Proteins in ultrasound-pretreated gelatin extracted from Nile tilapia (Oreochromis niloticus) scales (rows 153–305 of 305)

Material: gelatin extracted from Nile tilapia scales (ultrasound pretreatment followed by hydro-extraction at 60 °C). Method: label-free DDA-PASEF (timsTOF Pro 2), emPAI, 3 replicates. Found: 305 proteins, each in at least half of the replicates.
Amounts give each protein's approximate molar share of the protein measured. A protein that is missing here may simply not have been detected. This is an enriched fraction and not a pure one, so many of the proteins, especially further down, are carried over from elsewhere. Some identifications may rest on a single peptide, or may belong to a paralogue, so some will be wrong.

kera (Keratocan) [I3JZW5]: 1700 ppm; rps3 (DNA-(apurinic or apyrimidinic site) lyase) [A0A669EHS9]: 1700 ppm, seen in 2 of 3; cfl2 (Cofilin 2 (muscle)) [A0A669DCD8]: 1700 ppm, seen in 2 of 3; LOC100692910 (Parvalbumin) [A0A669EKH3]: 1600 ppm, seen in 2 of 3; krt98 (Keratin 98) [A0A669BUB3]: 1600 ppm; rpl12 (Large ribosomal subunit protein uL11) [A0A669B1F1]: 1600 ppm; hpxb (Hemopexin) [I3K1M4]: 1600 ppm; lmnb2 (Lamin B2) [A0A669BH74]: 1600 ppm; rpl18 (Large ribosomal subunit protein eL18) [P69091]: 1600 ppm; POSTN (Periostin) [A0A669B6P3]: 1600 ppm; epcam (Epithelial cell adhesion molecule) [A0A669D2W1]: 1600 ppm; rpl14 (Large ribosomal subunit protein eL14) [A0A669BI48]: 1600 ppm; rpl19 (Ribosomal protein L19) [I3IWZ8]: 1600 ppm; LOC100697089 (Protein S100) [A0A669BDT8]: 1500 ppm; eif5a (Eukaryotic translation initiation factor 5A) [A0A669D6B3]: 1500 ppm; LOC100701505 (Keratin, type I cytoskeletal 18) [A0A669C414]: 1500 ppm; A0A126CRL5 (IgM heavy chain secreted form): 1500 ppm; cdh1 (Cadherin-1) [A0A669DM41]: 1500 ppm; fabp3 (Fatty acid binding protein 3, muscle and heart) [A0A669C4B5]: 1500 ppm; rps12 (Small ribosomal subunit protein eS12) [O13019]: 1400 ppm; gsta (Glutathione S-transferase) [A8WE65]: 1400 ppm; cpne1 (Copine I) [A0A669BJ73]: 1400 ppm; LOC100707214 (Junction plakoglobin a) [A0A669AWV7]: 1400 ppm; A0A669DYA7 (C2H2-type domain-containing protein): 1400 ppm; uchl1 (Ubiquitin carboxyl-terminal hydrolase) [A0A669EP51]: 1300 ppm; LOC109202923 (Mannose-binding protein C) [A0A669EPX2]: 1300 ppm; capn1 (Calpain-1 catalytic subunit) [A0A669C316]: 1300 ppm; bhmt (Betaine--homocysteine S-methyltransferase 1) [A0A669C7C7]: 1300 ppm; LOC100691741 (C-type lectin domain family 3, member Bb) [I3KUF9]: 1300 ppm; LOC102080123 (Alpha-2-macroglobulin) [I3JHP0]: 1300 ppm.
ACTN4 (Actinin alpha 4) [A0A669AW84]: 1300 ppm; gnb2l1 (Small ribosomal subunit protein RACK1) [O42249]: 1300 ppm; LOC100707400 (High mobility group protein B2) [A0A669AVC2]: 1300 ppm, seen in 2 of 3; rpl23a (Ribosomal protein L23a) [A0A669BVB6]: 1300 ppm, seen in 2 of 3; rps2 (Small ribosomal subunit protein uS5) [I3J219]: 1300 ppm; vwa11 (von Willebrand factor A domain-containing protein 7) [A0A669AX87]: 1300 ppm; gsna (Gelsolin) [A0A669AZF5]: 1200 ppm; EEF2 (Elongation factor 2) [A0A669D405]: 1200 ppm; LOC100708478 (Uncharacterized protein) [A0A669C855]: 1200 ppm; gdi2 (Rab GDP dissociation inhibitor) [A0A669DZS6]: 1200 ppm; rps18 (Small ribosomal subunit protein uS13) [A0A669BJE9]: 1200 ppm, seen in 2 of 3; LOC102076757 (Neural cell adhesion molecule 2) [A0A669AX42]: 1200 ppm, seen in 2 of 3; A0A669CWR1 (Ig-like domain-containing protein): 1100 ppm; arpc4 (Actin-related protein 2/3 complex subunit 4) [A0A669BC22]: 1100 ppm; LOC100707074 (Caveolae associated protein 2a) [A0A669ET61]: 1100 ppm; fkbp10b (peptidylprolyl isomerase) [A0A669B816]: 1100 ppm, seen in 2 of 3; LOC100711262 (Malate dehydrogenase) [A0A669DGW1]: 1100 ppm; A0A669BN04 (Ig-like domain-containing protein): 1100 ppm; itgb4 (Integrin beta) [I3KU80]: 1100 ppm; rpl17 (Large ribosomal subunit protein uL22) [A0A669CNB3]: 1000 ppm; LOC100690935 (Triosephosphate isomerase) [A0A669AZJ6]: 1000 ppm; rps16 (Small ribosomal subunit protein uS9) [A0A669C1N2]: 1000 ppm; cavin1b (Caveolae associated protein 1b) [A0A669CGB3]: 1000 ppm; col6a2 (Collagen, type VI, alpha 2) [A0A669BVA8]: 1000 ppm; paplnb (Papilin b, proteoglycan-like sulfated glycoprotein) [I3KBR4]: 1000 ppm, seen in 2 of 3; LOC100710463 (EF-hand domain-containing protein) [A0A669BK62]: 1000 ppm; calr3b (Calreticulin) [A0A669B5W2]: 990 ppm; rpsa (Small ribosomal subunit protein uS2) [A0A669B6R5]: 980 ppm, seen in 2 of 3; LOC100692805 (Thioredoxin) [A0A669BH40]: 970 ppm, seen in 2 of 3; gdi1 (Rab GDP dissociation inhibitor) [A0A669E4G5]: 970 ppm, seen in 2 of 3.
plecb (Plectin b) [A0A669AVX1]: 960 ppm; vim (Vimentin like) [A0A669BYK7]: 950 ppm; LOXL4 (protein-lysine 6-oxidase) [I3KMD4]: 950 ppm; cp (ferroxidase) [I3JNN4]: 940 ppm; FLNB (Filamin B) [A0A669C9V6]: 940 ppm; aebp1b (AE binding protein 1b) [A0A669BIG9]: 930 ppm; ptx3a (Pentraxin 3, long a) [A0A669EEI8]: 930 ppm; cnn2 (Calponin) [I3JWE5]: 910 ppm; rps10 (Ribosomal protein S10) [I3KBR8]: 910 ppm; LOC100696555 (Protein S100) [A0A669CCQ9]: 910 ppm; anxa11b (Annexin) [A0A669B9A7]: 910 ppm; gapdhs (Glyceraldehyde-3-phosphate dehydrogenase) [A0A669BB09]: 900 ppm; A0A669CRF5 (lysozyme): 890 ppm, seen in 2 of 3; LOC100699086 (Alpha-2-macroglobulin) [I3J8W9]: 830 ppm; capga (Capping protein (actin filament), gelsolin-like b) [A0A669BKC4]: 810 ppm, seen in 2 of 3; LOC100695799 (Serpin B6) [A0A669EAE3]: 810 ppm, seen in 2 of 3; rap1b (RAP1B, member of RAS oncogene family) [A0A669B541]: 810 ppm, seen in 2 of 3; rpl6 (Large ribosomal subunit protein eL6) [I3KAE2]: 810 ppm; anxa13l (Annexin) [A0A669CDB3]: 790 ppm; GOSR1 (Golgi SNAP receptor complex member 1) [A0A669F6X3]: 780 ppm, seen in 2 of 3; LOC100692359 (Keratin 18a, tandem duplicate 2) [I3JRH4]: 780 ppm; LOC100707599 (Myosin heavy chain, fast skeletal muscle) [A0A669BZ26]: 780 ppm; LOC100701165 (Myosin heavy chain, fast skeletal muscle) [A0A669CMA1]: 770 ppm; I3JJG3 (Collagen, type V, alpha 2b): 770 ppm; lg15h6orf58 (Protein LEG1 homolog) [A0A669CI57]: 770 ppm; arf2b (ADP-ribosylation factor 2b) [A0A669B258]: 750 ppm; ppib (Peptidyl-prolyl cis-trans isomerase) [A0A669CTB8]: 740 ppm, seen in 2 of 3; rps3a (Small ribosomal subunit protein eS1) [I3JUT9]: 740 ppm, seen in 2 of 3; mydgf (Myeloid-derived growth factor) [A0A669BK30]: 720 ppm; I3JRH5 (Ig-like domain-containing protein): 710 ppm, seen in 2 of 3.
glud1b (Glutamate dehydrogenase) [A0A669BEM3]: 690 ppm; LOC100695013 (Guanine nucleotide-binding protein G(i) subunit alpha-2) [A0A669BFV8]: 680 ppm; rpl7 (Large ribosomal subunit protein uL30) [A0A669C8W7]: 680 ppm; pabpn1l (RRM domain-containing protein) [A0A669BLL2]: 680 ppm, seen in 2 of 3; LOC100712571 (Fetuin-B) [A0A669CMM6]: 670 ppm; c1qbp (Complement component 1 Q subcomponent-binding protein, mitochondrial) [I3KLP4]: 630 ppm; MYH10 (Myosin heavy chain 10) [A0A669CGV1]: 610 ppm; serpinf1 (Serpin domain-containing protein) [A0A669B2H8]: 590 ppm, seen in 2 of 3; msna (Moesin a) [A0A669AYC4]: 590 ppm, seen in 2 of 3; SERPINB1 (Serpin family B member 1) [A0A669BET8]: 580 ppm, seen in 2 of 3; LOC100690566 (Prohibitin) [A0A669BA47]: 580 ppm, seen in 2 of 3; LOC100695023 (Heterogeneous nuclear ribonucleoprotein A0b) [A0A669CDA0]: 560 ppm, seen in 2 of 3; LOC100698967 (Glycerol-3-phosphate dehydrogenase) [A0A669DNX4]: 530 ppm, seen in 2 of 3; ITIH3 (Inter-alpha-trypsin inhibitor heavy chain 3) [A0A669BIP9]: 510 ppm, seen in 2 of 3; zdhhc17 (Palmitoyltransferase) [A0A669B289]: 500 ppm, seen in 2 of 3; dsp (Desmoplakin a) [A0A669EF17]: 500 ppm; txndc5 (protein disulfide-isomerase) [A0A669AY55]: 490 ppm; LOC100711732 (Plastin 3) [A0A669BM40]: 490 ppm, seen in 2 of 3; tktb (Transketolase) [A0A669CI62]: 480 ppm, seen in 2 of 3; WDR1 (WD repeat domain 1) [A0A669CCJ0]: 470 ppm, seen in 2 of 3; tnn (Tenascin N) [A0A669C123]: 460 ppm; CASP6 (Caspase-6) [A0A669EE13]: 460 ppm, seen in 2 of 3; f2 (Prothrombin) [A0A669BMA0]: 450 ppm; cpne5a (Copine Va) [A0A669CIS9]: 440 ppm, seen in 2 of 3; COL11A2 (Collagen type XI alpha 2 chain) [A0A669B8R0]: 440 ppm; mvp (Major vault protein) [A0A669B0A9]: 430 ppm; I3JBP5 (Collagen IV NC1 domain-containing protein): 430 ppm; ANXA2 (Annexin) [A0A669CH21]: 420 ppm, seen in 2 of 3; PKP1 (Plakophilin 1) [A0A669BI94]: 400 ppm, seen in 2 of 3; LOC100698998 (Myosin heavy chain, fast skeletal muscle) [I3JYT9]: 400 ppm.
cap1 (Adenylyl cyclase-associated protein) [A0A669C2I5]: 380 ppm; myh11a (Myosin, heavy chain 11a, smooth muscle) [A0A669BL63]: 370 ppm, seen in 2 of 3; LOC109195251 (Cadherin domain-containing protein) [A0A669E2X2]: 360 ppm; f13a1b (Coagulation factor XIII, A1 polypeptide b) [A0A669DPP7]: 340 ppm; LOC100707680 (EMILIN-1) [A0A669ERU5]: 340 ppm, seen in 2 of 3; A0A669EE51 (Collagen IV NC1 domain-containing protein): 320 ppm, seen in 2 of 3; lmod1b (Leiomodin 1b (smooth muscle)) [A0A669D7G3]: 290 ppm, seen in 2 of 3; ABCB11 (Bile salt export pump) [A0A669BBP6]: 290 ppm, seen in 2 of 3; islr2 (Immunoglobulin superfamily containing leucine-rich repeat 2) [I3KYS6]: 270 ppm, seen in 2 of 3; LOC100701079 (Myosin, heavy chain 11b, smooth muscle) [A0A669DFB3]: 270 ppm, seen in 2 of 3; lamc2 (Laminin subunit gamma 2) [I3IUS3]: 270 ppm; canx (Calnexin) [A0A669CNA5]: 250 ppm, seen in 2 of 3; lamc1 (Laminin, gamma 1) [A0A669B457]: 240 ppm; pof1b (POF1B actin binding protein) [I3K6B6]: 240 ppm, seen in 2 of 3; slc4a1a (Anion exchange protein) [A0A669B6Z5]: 220 ppm, seen in 2 of 3; capn12 (Calpain 12) [A0A669BZQ4]: 220 ppm, seen in 2 of 3; vtg3 (Vitellogenin 3, phosvitinless) [A0A669BEG9]: 220 ppm, seen in 2 of 3; jak2b (Tyrosine-protein kinase) [A0A669BRF3]: 210 ppm; LOC102075793 (Collagen alpha-1(XVII) chain) [A0A669DDU2]: 210 ppm; sptbn2 (Spectrin beta chain) [A0A669AX03]: 200 ppm, seen in 2 of 3; DSC3 (Desmocollin 3) [A0A669D6H6]: 190 ppm; sptan1 (Spectrin alpha, non-erythrocytic 1) [A0A669AYG4]: 160 ppm, seen in 2 of 3; LOC102081358 (Desmoglein-2) [I3JTH4]: 160 ppm, seen in 2 of 3; I3KVD8 (Uncharacterized protein): 150 ppm, seen in 2 of 3; vcl (Vinculin) [A0A669CUB6]: 150 ppm, seen in 2 of 3; LOC100702671 (Plasminogen) [A0A669BG25]: 150 ppm, seen in 2 of 3; paplna (Papilin a, proteoglycan-like sulfated glycoprotein) [I3IV34]: 140 ppm; cast (Calpastatin) [A0A669AWN0]: 110 ppm, seen in 2 of 3; uacab (Uveal autoantigen with coiled-coil domains and ankyrin repeats b) [A0A669AYU6]: 110 ppm, seen in 2 of 3; ARHGAP23 (Rho GTPase activating protein 23) [A0A669DKZ0]: 100 ppm, seen in 2 of 3.
KDM5A ([histone H3]-trimethyl-L-lysine(4) demethylase) [A0A669B098]: 96 ppm, seen in 2 of 3; ankrd11 (Ankyrin repeat domain 11) [A0A669CTW5]: 69 ppm; pleca (Plectin a) [A0A669CS30]: 63 ppm, seen in 2 of 3.